**Homo sapiens ADGRV1 – Adhesion G-protein coupled receptor V1**

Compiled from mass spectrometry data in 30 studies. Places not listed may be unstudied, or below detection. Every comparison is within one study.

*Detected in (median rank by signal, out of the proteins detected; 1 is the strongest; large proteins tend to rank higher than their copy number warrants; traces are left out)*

- tear fluid: rank 410 of 2100 (4 studies, 140 to 1000)
- tear fluid and conjunctival cells: rank 340 of 1100 (1 study)
- D283 Med cells: rank 1400 of 9600 (1 study)
- HEK293T cells (Homo sapiens with Human immunodeficiency virus 2): rank 460 of 810 (1 study)
- iPSC-derived neural cells: rank 1800 of 8300 (1 study)
- skull: rank 1500 of 5100 (1 study)
- BT-474 cells: rank 2400 of 8000 (2 studies, 1600 to 3300)
- iPSC-derived astrocytes (Homo sapiens with JC polyomavirus): rank 2500 of 7600 (1 study)
- vertebra: rank 2400 of 5700 (1 study)
- A375 cells: rank 3800 of 8000 (2 studies, 3600 to 4000)
- pelvis: rank 3200 of 5400 (1 study)
- U937 cells: rank 3500 of 5400 (2 studies, 2700 to 4200)
- differentiated neural progenitor cells: rank 3700 of 5900 (1 study)
- U1 cells (Homo sapiens with Human immunodeficiency virus 1): rank 3900 of 6400 (1 study)
- SK-MEL-28 cells: rank 5400 of 11000 (1 study)
- HEK293 cells: rank 5400 of 8700 (1 study)
- embryonic stem cells: rank 6100 of 9000 (1 study)
- embryoid bodies: rank 6300 of 9000 (1 study)

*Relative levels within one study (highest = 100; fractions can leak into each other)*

- A375 cells 100, RPMI-7951 cells 4
- fractions of HEK293T cells: whole 100, microsomes 32, REEP5-positive ER membrane vesicles 20

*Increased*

- riboflavin-deficient vs 1 µM riboflavin medium, 144 h, in human A375 melanoma cells: 1.5x (n=5)
- 5 µM FRB44 vs untreated, in patient-derived GNS166 glioma stem cells cultured as adherent neural stem cell cultures: 2x (n=4)
- 5 µM FRB56 vs untreated, in patient-derived GNS166 glioma stem cells cultured as adherent neural stem cell cultures: 2.2x (n=4)
- day 3 vs day 0 of neuronal induction, 2D culture, in human ReNcell neural stem cells differentiated into neurons: 3.1x (n=2)
- day 18 vs day 0 of neuronal induction, 2D culture, in human ReNcell neural stem cells differentiated into neurons: 1.7x (n=2)

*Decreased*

- colorectal cancer vs adenoma, in colorectal carcinoma tissue vs colorectal adenoma tissue: 5x (n=30)
- hypoxia (1% O2, 1 week) vs normoxia (21% O2), in human HEK293 wild-type cells: quantified only in Normoxia (n=3)
- induced hepatocytes vs iPSCs, both control, in induced hepatocytes differentiated from human iPSCs in culture vs human induced pluripotent stem cells: quantified only in iPSC control (n=5)
- day 1 vs day 0 of neuronal differentiation, in H9 human embryonic stem cells differentiating into induced neurons by NGN2 induction: 2.1x (n=2)
- day 2 vs day 0 of neuronal differentiation, in H9 human embryonic stem cells differentiating into induced neurons by NGN2 induction: 1.9x (n=2)
- day 4 vs day 0 of neuronal differentiation, in H9 human embryonic stem cells differentiating into induced neurons by NGN2 induction: 2.9x (n=2)
- day 6 vs day 0 of neuronal differentiation, in H9 human embryonic stem cells differentiating into induced neurons by NGN2 induction: 2.8x (n=2); this study has 3 more such comparisons
- day 60 vs day 5 of maturation, wild type, in human iPSC-derived cardiomyocytes: quantified only in WT day 5 (n=3)
- day 60 vs day 40, in intact dorsal forebrain-enriched telencephalic organoids grown from human H9 embryonic stem cells: 1.3x (n=3)

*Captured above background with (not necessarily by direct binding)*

- wild-type GCase pull-down vs empty vector control, in anti-FLAG pull-downs from human Flp-In T-REx HEK293 cells inducibly expressing V5-FLAG-tagged GCase or empty vector: 4.2x (n=2)
- E326K GCase pull-down vs empty vector control, in anti-FLAG pull-downs from human Flp-In T-REx HEK293 cells inducibly expressing V5-FLAG-tagged GCase or empty vector: 3.8x (n=2)
- L444P GCase pull-down vs empty vector control, in anti-FLAG pull-downs from human Flp-In T-REx HEK293 cells inducibly expressing V5-FLAG-tagged GCase or empty vector: 4.2x (n=2)

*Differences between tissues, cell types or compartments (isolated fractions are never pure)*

- microsomes vs cell lysate, in human HEK293T cells expressing cleavable epitope-tagged REEP5: 3.2x lower (n=3)
- microsomes vs cell lysate, in human HEK293T cells expressing cleavable epitope-tagged SEC61b: 2.1x lower (n=3)
- skull vs vertebra, in Homo sapiens: 1.8x higher (n=15)